Title: Mus musculus Mediator of RNA polymerase II transcription subunit 23 (Med23) [Q80YQ2]

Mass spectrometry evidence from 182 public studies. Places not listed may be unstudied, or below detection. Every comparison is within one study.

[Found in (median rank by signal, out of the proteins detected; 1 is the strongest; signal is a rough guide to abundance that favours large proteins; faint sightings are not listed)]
• embryo head — rank 1100 of 7400 (1 study)
• ML-1 cells — rank 1600 of 7000 (1 study)
• somites — rank 1700 of 7500 (1 study)
• anterior presomitic mesoderm — rank 1800 of 7500 (1 study)
• B cells — rank 1800 of 6800 (2 studies, 690 to 3000)
• neocortex — rank 1800 of 5100 (1 study)
• NSC-34 cells — rank 2000 of 6300 (1 study)
• B16-F10 cells — rank 2200 of 7400 (1 study)
• posterior presomitic mesoderm — rank 2200 of 7400 (1 study)
• MH22a cells — rank 2000 of 6300 (1 study)
• Th2 cells — rank 2100 of 7200 (2 studies, 1400 to 2900)
• muscle stem cells — rank 2200 of 6900 (1 study)
• activated B cells — rank 2400 of 7800 (2 studies, 2100 to 2700)
• spermatogonia — rank 2200 of 5900 (2 studies, 1900 to 2500)
• N9 microglia — rank 2400 of 6300 (1 study)
• spleen B cells — rank 2400 of 5900 (2 studies, 2100 to 2700)
• spinal cord neural stem cells — rank 2300 of 5400 (1 study)
• calvarial osteoblasts — rank 2200 of 4800 (1 study)
• retinal progenitor cells — rank 2200 of 4700 (1 study)
• MutuDC cells — rank 2600 of 6400 (1 study)
• calvaria — rank 2200 of 4600 (1 study)
• head — rank 2500 of 5800 (1 study)
• lung adenocarcinoma cells — rank 2500 of 5500 (1 study)
• forebrain excitatory neurons — rank 2300 of 4700 (1 study)
• naive CD4+ T cells — rank 2300 of 4500 (1 study)
• bone marrow-derived macrophages — rank 3100 of 7800 (3 studies, 1000 to 4100)
• fibroblasts — rank 2800 of 6400 (2 studies, 2400 to 3200)
• Th17 cells — rank 2700 of 6000 (1 study)
• embryo — rank 2600 of 5400 (2 studies, 2200 to 3000)
• colon epithelial cells — rank 2800 of 6200 (2 studies, 2600 to 3000)
• spermatocytes — rank 3000 of 7000 (1 study)
• T cells — rank 3000 of 6800 (2 studies, 2700 to 3300)
• podocytes — rank 3200 of 7400 (1 study)
• embryonic fibroblasts — rank 3000 of 6600 (16 studies, middle half 2600 to 4200)
• blood progenitor cells — rank 3400 of 8300 (1 study)
• CD4+ T cells — rank 3100 of 7100 (6 studies, 2400 to 3800)
• cortical astrocytes — rank 3100 of 6500 (1 study)
• retina — rank 3200 of 7300 (3 studies, 3200 to 3300)
• glomeruli — rank 3800 of 9700 (1 study)
• cytotoxic T cells — rank 3100 of 6600 (5 studies, 2800 to 3500)
• embryonic stem cells — rank 3000 of 6000 (12 studies, middle half 2800 to 3300)
• colon epithelium (Mus musculus with Citrobacter rodentium) — rank 3100 of 6300 (1 study)
• bone marrow monocytes — rank 2500 of 4100 (1 study)
• Neuro-2a cells — rank 3400 of 7200 (2 studies, 2300 to 4500)
• immortalized bone marrow-derived macrophages — rank 2800 of 5100 (1 study)
• AML cells — rank 3000 of 5600 (1 study)
• natural killer cells — rank 2700 of 4600 (1 study)
• round spermatids — rank 3300 of 7000 (1 study)
• BV-2 cells — rank 3400 of 7100 (2 studies, 1700 to 5100)
• activated splenocytes — rank 2800 of 5000 (1 study)
• LM3 cells — rank 3100 of 5800 (1 study)
• LLC cells — rank 3000 of 5500 (1 study)
• lymph node T cells — rank 3400 of 7000 (1 study)
• gastruloids — rank 2900 of 5000 (1 study)
• inhibitory forebrain neurons — rank 2500 of 3800 (1 study)
• primary myoblasts — rank 3200 of 6000 (1 study)
• activated CD4+ T cells — rank 2900 of 4600 (2 studies, 2700 to 3000)
• mIMCD3 cells — rank 3100 of 5400 (1 study)
• thymus — rank 3800 of 7900 (2 studies, 3500 to 4100)
• bone marrow pro/pre-B cells — rank 2800 of 4200 (1 study)
• CD8+ T cells — rank 3500 of 6800 (9 studies, middle half 2700 to 3800)
• MII oocytes — rank 3100 of 5200 (2 studies, 3000 to 3200)
• testis — rank 3700 of 7200 (3 studies, 2700 to 6500)
• bone marrow inflammatory monocytes — rank 3600 of 6700 (1 study)
• embryonic cerebral cortex — rank 3400 of 6200 (2 studies, 3200 to 3700)
• γδT17 cells — rank 3400 of 6100 (1 study)
• MEF cells — rank 3100 of 5100 (1 study)
• hepatoma cells — rank 4100 of 8600 (1 study)
• preosteoclasts — rank 3300 of 5600 (1 study)
• jejunum — rank 3900 of 7600 (2 studies, 2800 to 5000)
• iKras PDAC cells — rank 3200 of 5100 (1 study)
• C2C12 cells — rank 3800 of 7200 (1 study)
• mini-oocytes — rank 3500 of 6000 (1 study)
• NIH-3T3 cells — rank 3700 of 6800 (2 studies, 3600 to 3900)
• full-grown oocytes — rank 2900 of 4200 (1 study)
• forebrain — rank 4000 of 7600 (1 study)
• Ba/F3 cells — rank 3400 of 5300 (2 studies, 3200 to 3500)
• cardiac outflow tract — rank 3700 of 6200 (1 study)
• oocytes — rank 3200 of 4700 (2 studies, 2300 to 4100)
• cortical neurons — rank 3700 of 6200 (4 studies, 2800 to 3900)
• cortical neurons (Mus musculus with West Nile virus) — rank 3300 of 4800 (1 study)
• MIN6 cells — rank 4300 of 8300 (1 study)
• B16 cells — rank 3600 of 5600 (1 study)
• pluripotent stem cells — rank 4000 of 7000 (1 study)
• primary neurons — rank 4700 of 9200 (1 study)
• spinal cord stem cell cultures — rank 4500 of 7700 (1 study)
• hippocampal neurons — rank 4500 of 8000 (1 study)
• IMG microglial cells — rank 4500 of 7700 (2 studies, 4300 to 4800)
• spleen — rank 4700 of 8200 (6 studies, 1000 to 5200)
• microglia — rank 4400 of 7200 (2 studies, 4300 to 4500)
• cortex — rank 4300 of 6700 (1 study)
• pelvis — rank 4100 of 6100 (1 study)
• small intestine — rank 4400 of 6900 (1 study)
• spinal cord macrophages — rank 4900 of 8400 (1 study)
• pancreatic islets — rank 5000 of 8500 (2 studies, 4900 to 5000)
• femur — rank 4300 of 6200 (1 study)
• hematopoietic progenitor cells — rank 4500 of 6600 (1 study)
• Hepa 1-6 cells — rank 4900 of 7800 (1 study)
• ovary — rank 4600 of 6900 (2 studies, 3900 to 5300)
• liver — rank 4800 of 7400 (6 studies, 3500 to 5800)
• lung — rank 5300 of 9100 (3 studies, 5100 to 5700)
• kidney — rank 5800 of 11000 (1 study)
• striatum — rank 5300 of 8800 (1 study)
• colon — rank 5500 of 9400 (2 studies, 5400 to 5600)
• brain endothelial cells — rank 4900 of 7200 (1 study)
• hepatocytes — rank 5200 of 7700 (2 studies)
• brain — rank 5600 of 8500 (4 studies, 3100 to 6000)
• thoracic aorta — rank 5400 of 7900 (1 study)
• thalamus — rank 6000 of 8800 (1 study)

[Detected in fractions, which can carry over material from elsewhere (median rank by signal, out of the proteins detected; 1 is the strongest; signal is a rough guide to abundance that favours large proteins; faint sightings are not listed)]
• C2C12 cells, nucleus — rank 780 of 5800 (1 study)
• brain, pericentric heterochromatin — rank 800 of 2800 (1 study)

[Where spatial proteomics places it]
• nucleus, including nuclear pore complex — cortical neurons

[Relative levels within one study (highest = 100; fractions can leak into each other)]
• paw skin 100, dorsal root ganglion 81, dorsal spinal cord 61, sciatic nerve 8
• fractions of neural stem cells: nucleus 100, whole 41, cytosol 31
• fractions of 4T1 cells: small extracellular vesicles 100, 2800 g pellet 44, large extracellular vesicles 35, blebbisomes 29

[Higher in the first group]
• anti-IgM + IL-4 (40 h) vs naive, in B cells purified from lymph nodes of adult C57BL/6 mice: 1.6× (n=3)
• 48 h of epiblast-like cell induction vs untreated, in mouse embryonic stem cells (E14TG2a) differentiated towards epiblast-like cells: 1.5× (n=4)
• serum/LIF steady state vs 2iL ground state, in mouse E14Tg2a embryonic stem cells: 1.6× (n=3)
• epiblast-like stem cells (72 h) vs 2iL ground state, in mouse E14Tg2a embryonic stem cells: 2× (n=3)
• 2iL to serum/LIF for 3 days vs 2iL, in mouse E14Tg2a embryonic stem cells: 1.6× (n=3)
• 2iL to serum/LIF for 7 days vs 2iL, in mouse E14Tg2a embryonic stem cells: 1.5× (n=3)
• 48 h vs 0 h, in mouse embryonic stem cell-derived gastruloids: 1.6× (n=3)
• 72 h vs 0 h, in mouse embryonic stem cell-derived gastruloids: 1.6× (n=3)
• 96 h vs 0 h, in mouse embryonic stem cell-derived gastruloids: 1.7× (n=3)
• 120 h vs 0 h, in mouse embryonic stem cell-derived gastruloids: 1.8× (n=3)
• cerulein-induced acute pancreatitis vs sham, in pancreas of mice: 1.7× (n=6)
• zygotene vs leptotene spermatocytes, in sorted male germ cells from mouse testis: 1.9× (n=3)
• Mov10l1 conditional knockout vs littermate control, in testes of adult mice: 1.9× (n=5)

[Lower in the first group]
• 4 weeks vs 1 week of age, in brain of C57BL/6J mice: 2.5× (n=9)
• cycloheximide (12 h) vs untreated (12 h), in cultured early preimplantation embryos of mice: quantified only in Control 12 h (n=2)
• 4 weeks vs 1 week of age, in kidney of C57BL/6J mice: 2× (n=10)
• Slc33a1 knockout with empty vector vs Slc33a1 cDNA add-back, in Slc33a1 knockout KPK mouse lung cancer cells: 1.3× (n=3)
• Neisseria OMVs (50 µg/mL, 24 h) vs PBS, in mouse macrophages in culture: 1.9× (n=3)
• IgE and IL-4 vs untreated, in cultured primary mouse mast cells: 2.6× (n=4)

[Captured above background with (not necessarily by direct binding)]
• H3K9me3-targeted ProtA-Turbo vs IgG-targeted control, in Suv39h1/2 double knockout cells, in streptavidin pull-downs after antibody-targeted ProtA-Turbo biotinylation in mouse embryonic stem cells: quantified only in KO H3K9me3 (n=3)

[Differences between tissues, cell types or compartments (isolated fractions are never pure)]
• lung vs liver, ZT7, in Mus musculus nuclear extract: 2× lower (n=3)
• nucleus vs whole cell input, in mouse neural stem cells: 2.4× higher (n=4)
• nucleus vs cytosol, in mouse neural stem cells: 3.2× higher (n=4)